Title: NME7 – NME/NM23 family member 7, Gallus gallus [A0A1D5NWB5]

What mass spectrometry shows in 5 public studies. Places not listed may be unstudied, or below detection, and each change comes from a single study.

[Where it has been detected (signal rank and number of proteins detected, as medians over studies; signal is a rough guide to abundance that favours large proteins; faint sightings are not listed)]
midbrain: #3500 of 5800 (1 study)
brain: #3700 of 6300 (1 study)
DT40 cells: #3900 of 6100 (1 study)
chondrogenic micromass culture: #4100 of 5900 (1 study)

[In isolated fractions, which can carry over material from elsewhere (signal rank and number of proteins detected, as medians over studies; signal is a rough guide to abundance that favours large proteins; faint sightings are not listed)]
DT40 cells, chromatin: #1600 of 5700 (1 study)